Branched-chain-amino-acid aminotransferase (ilvE) in Mycolicibacterium smegmatis

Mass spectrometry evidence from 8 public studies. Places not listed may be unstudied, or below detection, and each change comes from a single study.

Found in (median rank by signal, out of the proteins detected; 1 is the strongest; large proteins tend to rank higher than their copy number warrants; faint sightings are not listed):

* cultured cells  #230 of 2800 (7 studies, 53 to 780)

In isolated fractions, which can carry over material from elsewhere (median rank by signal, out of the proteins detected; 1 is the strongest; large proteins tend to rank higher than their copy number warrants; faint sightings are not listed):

* cultured cells, soluble fraction  #160 of 1600 (1 study)
* cultured cells, ribosomes  #410 of 3100 (1 study)